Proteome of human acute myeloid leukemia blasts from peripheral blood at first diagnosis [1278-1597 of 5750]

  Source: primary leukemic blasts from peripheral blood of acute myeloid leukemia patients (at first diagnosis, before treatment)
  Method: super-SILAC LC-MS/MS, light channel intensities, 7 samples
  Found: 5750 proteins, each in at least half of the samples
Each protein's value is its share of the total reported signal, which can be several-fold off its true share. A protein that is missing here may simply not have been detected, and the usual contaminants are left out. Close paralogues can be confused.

symbol,amount (ppm),detected in
PCYOX1,92,7/7
STIM1,91,7/7
FLOT2,91,7/7
PIGS,91,7/7
AQR,91,7/7
FLOT1,91,7/7
COPZ1,91,7/7
PSMD12,91,7/7
EIF3J,91,7/7
SEC61A1/SEC61A2,91,7/7
PPM1G,90,7/7
THOC6,90,7/7
WDR82,90,7/7
TOMM40,90,7/7
MYDGF,90,7/7
PSMB10,90,7/7
FECH,90,7/7
SEC23A,90,7/7
UROD,90,7/7
ITPR1,89,7/7
FXR1,89,7/7
MDC1,89,7/7
FIS1,89,7/7
CSTF2T,89,7/7
AGA,89,7/7
CLINT1,89,7/7
TKFC,89,7/7
AKR1B1,88,7/7
MTA1,88,7/7
PTBP3,88,7/7
IDH3G,88,7/7
CDKN2AIP,88,7/7
GSPT1,88,7/7
ASPH,88,7/7
EIF2S2,88,7/7
SLC25A13,88,7/7
PAFAH1B1,88,7/7
RBM8A,88,7/7
CUTA,88,7/7
RUFY1,87,7/7
NAE1,87,7/7
EIF5,87,7/7
TERF2IP,87,7/7
IFI30,87,6/7
MANF,87,7/7
STAT5A,87,7/7
NAXE,87,7/7
PRMT5,87,7/7
PCK2,86,7/7
CSNK2B,86,7/7
SF3A2,86,7/7
NSFL1C,86,7/7
PLCG2,86,7/7
XPO5,85,7/7
CTBP2,85,7/7
BACC1,85,7/7
ZMPSTE24,85,7/7
PHYKPL,85,7/7
AIP,85,7/7
RBM12,85,7/7
SEC63,85,7/7
HIBADH,85,7/7
UBA6,84,7/7
RAD23B,84,7/7
EIF5B,84,7/7
RALBP1,84,7/7
FTH1,84,7/7
ARF4,84,7/7
PSMB9,84,7/7
OCIAD1,84,7/7
PLRG1,84,7/7
CCDC47,84,7/7
NANS,84,7/7
HINT2,84,7/7
ACADS,83,7/7
TMEM205,83,7/7
LPCAT3,83,7/7
TST,83,7/7
NAGK,83,7/7
MAVS,83,7/7
VRK1,83,7/7
RAB21,83,7/7
DR1,83,7/7
CPSF3,83,7/7
ARRB1,82,7/7
SUGT1,82,7/7
CMAS,82,7/7
ALDH16A1,82,7/7
TBCA,82,7/7
COMMD9,82,7/7
TAP1,82,7/7
CRKL,82,7/7
BOP1,82,7/7
NIT2,82,7/7
GTPBP4,82,7/7
ADK,82,7/7
FDPS,82,7/7
NDUFV3,82,7/7
THUMPD1,82,7/7
EPS15,81,7/7
GOT1,81,7/7
TIA1,81,7/7
SCARB2,81,7/7
PDIA5,81,7/7
FKBP8,81,7/7
FMNL1,81,7/7
RAB44,81,7/7
SEPHS1,81,7/7
UQCRQ,80,7/7
NADK2,80,7/7
FAM120A,80,7/7
BAZ1B,80,7/7
MAT2B,80,7/7
FDXR,80,7/7
DRG1,80,7/7
OSTF1,80,7/7
ABCF1,80,7/7
AP1M1,80,7/7
MPDU1,80,7/7
ARHGEF6,80,7/7
TECR,80,7/7
VPS26A,80,7/7
PRPF3,80,7/7
NUCB1,80,7/7
ACSF3,80,7/7
TRRAP,79,7/7
SRSF5,79,7/7
MTX2,79,7/7
AIMP2,79,7/7
ANK1,79,6/7
NAA15,79,7/7
ADGRE5,79,7/7
TEX10,79,7/7
NUP54,79,7/7
WASHC4,78,7/7
HLA-DRB1,78,6/7
USP48,78,7/7
ELF1,78,7/7
NIPSNAP1,78,7/7
MAPRE2,78,7/7
DTYMK,78,7/7
CYBB,78,7/7
PBRM1,78,7/7
TIMM13,77,7/7
WAS,77,7/7
AP3M1,77,7/7
GATAD2A,77,7/7
SCAMP2,77,7/7
CDK11B,77,7/7
PTPN1,77,7/7
RALA,77,7/7
TRMT10C,77,7/7
RPS6KA3,77,7/7
HDHD5,77,7/7
PSMD8,77,7/7
CSRP1,76,7/7
NUP85,76,7/7
CTSZ,76,7/7
WASHC5,76,7/7
MMRN1,76,7/7
DYNLL2,76,7/7
NCOR1,76,7/7
ECPAS,76,7/7
AIMP1,76,7/7
HM13,76,7/7
KPNA6,76,7/7
IGHG1,75,7/7
DNAJA2,75,7/7
CHTOP,75,7/7
EFHD2,75,7/7
ACO1,75,7/7
COPS3,75,7/7
CCDC22,75,7/7
CD47,75,7/7
ATP6V1H,75,7/7
DGLUCY,75,7/7
PRRC1,75,7/7
WDR36,75,7/7
KIF5B,75,7/7
RCN1,74,7/7
NIPSNAP2,74,7/7
CMPK1,74,7/7
LAMTOR2,74,7/7
TXNDC12,74,7/7
PTGES2,74,7/7
MSH6,74,7/7
WDR75,74,7/7
ISOC2,74,7/7
ETF1,73,7/7
PCCB,73,7/7
EMC1,73,7/7
SLC25A12,73,7/7
ICAM3,73,7/7
WDR3,73,7/7
PPP1R7,73,7/7
RBP4,73,7/7
PHPT1,73,7/7
LARP1,73,7/7
SPTLC2,73,7/7
TUBB6,73,7/7
NUDC,73,7/7
GLRX3,73,7/7
PTCD3,73,7/7
ADSS2,73,7/7
ATP6V0D1,73,7/7
ZNF638,73,7/7
DBT,73,7/7
CNP,72,7/7
ACP1,72,7/7
NUP62,72,7/7
TAPBP,72,7/7
DNMT1,72,7/7
IGF2R,72,7/7
THOP1,72,7/7
HMBS,72,7/7
MIX23,72,7/7
SNAP23,72,7/7
TES,72,7/7
RDH11,72,7/7
POGZ,72,7/7
STK4,72,7/7
SLIRP,72,7/7
CNBP,72,7/7
SRM,71,7/7
FAF2,71,7/7
DYNC1I2,71,7/7
MCTS1,71,7/7
HAT1,71,7/7
NMT1,71,7/7
PSMD6,71,7/7
NUP153,71,7/7
PDPR,71,7/7
MFSD10,71,7/7
OSGEP,71,7/7
SNX3,71,7/7
TM9SF3,71,7/7
FN1,71,7/7
SLC2A3/SLC2A14,71,7/7
POLR1C,71,7/7
VPS29,71,7/7
STRBP,70,7/7
PNPT1,70,7/7
CSTF3,70,7/7
APBB1IP,70,7/7
RANBP1,70,7/7
TPD52L2,70,7/7
IL16,70,7/7
ARHGEF1,70,7/7
LGALS9,70,7/7
SYK,70,7/7
MYCBP2,70,7/7
USP15,70,7/7
KPNA3,70,7/7
CAPN2,70,7/7
CYB5R1,69,7/7
CUL1,69,7/7
UBE2M,69,7/7
HDHD2,69,7/7
TBCB,69,7/7
CD9,69,7/7
DDAH2,69,7/7
SPTLC1,69,7/7
DNAJB11,69,7/7
PICALM,69,7/7
ADA2,69,7/7
ACOT13,69,7/7
UMPS,69,7/7
KDM3B,69,7/7
USP9X,69,7/7
TGFB1,69,7/7
STK10,68,7/7
KMT2A,68,7/7
SUMF2,68,7/7
ARL6IP1,68,7/7
TOM1,68,7/7
DDX27,68,7/7
ATP6V1E1,68,7/7
SAFB2,68,7/7
MDN1,68,7/7
GRK2,68,7/7
TRIP12,68,7/7
FTSJ3,68,7/7
NDUFB9,68,7/7
RBM28,67,7/7
P4HA1,67,7/7
FAM241A,67,7/7
CYB5B,67,7/7
TRA2A,67,7/7
RBM26,67,7/7
XAB2,67,7/7
TIMM50,67,7/7
CUL4B,67,7/7
ARF5,67,7/7
MRPL1,67,7/7
PARVB,67,7/7
SNX6,66,7/7
VAMP7,66,7/7
PFDN5,66,7/7
UBE2K,66,7/7
ATP5IF1,66,7/7
DNAJB1,66,7/7
PUM3,66,7/7
PWP2,66,7/7
SNRPB2,66,7/7
BRD4,65,7/7
GTF3C1,65,7/7
DYNC1LI1,65,7/7
HTATSF1,65,7/7
XPOT,65,7/7
NCKAP1L,65,7/7
NDUFA12,65,7/7
CSDE1,65,7/7
RASGRP2,65,7/7
UCHL5,65,7/7
BTK,65,7/7
UBA7,64,7/7
COLGALT1,64,7/7
HDGFL2,64,7/7
NCLN,64,7/7
NDUFS5,64,7/7